Title: Tc00.1047053507081.130 – HpcH/HpaI aldolase/citrate lyase domain-containing protein in Trypanosoma cruzi

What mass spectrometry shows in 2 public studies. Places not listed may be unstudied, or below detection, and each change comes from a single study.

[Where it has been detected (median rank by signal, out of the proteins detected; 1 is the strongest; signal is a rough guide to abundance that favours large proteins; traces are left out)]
* epimastigotes [#140 of 7500 (1 study)]
* trypomastigotes [#200 of 3400 (1 study)]
* cultured cells [#160 of 1900 (1 study)]
* amastigotes [#350 of 4700 (1 study)]
* cultured cells [#690 of 1900 (1 study)]